Title: PA14_36820 (Stress-induced protein) in Pseudomonas aeruginosa

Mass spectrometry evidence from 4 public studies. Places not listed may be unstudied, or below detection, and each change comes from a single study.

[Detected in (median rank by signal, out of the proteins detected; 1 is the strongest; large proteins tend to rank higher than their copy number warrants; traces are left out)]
cultured cells: #1400 of 2400 (3 studies, 1300 to 1800)

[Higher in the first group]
10 h vs 1 h of growth — Pseudomonas aeruginosa PA14 liquid cultures — 1.8-fold (n=4)

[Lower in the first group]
10 µM calprotectin vs untreated — Pseudomonas aeruginosa PA14 cells grown in metal-replete chemically defined medium — 1.8-fold (n=5)
24 h carbon starvation (after nitrogen starvation) vs 48 h nitrogen starvation — Pseudomonas aeruginosa UCBPP-PA14 cells in MOPS minimal medium — 3.3-fold (n=4)
nutrient-replete growth vs 48 h nitrogen starvation — Pseudomonas aeruginosa UCBPP-PA14 cells in MOPS minimal medium — 250-fold (n=4)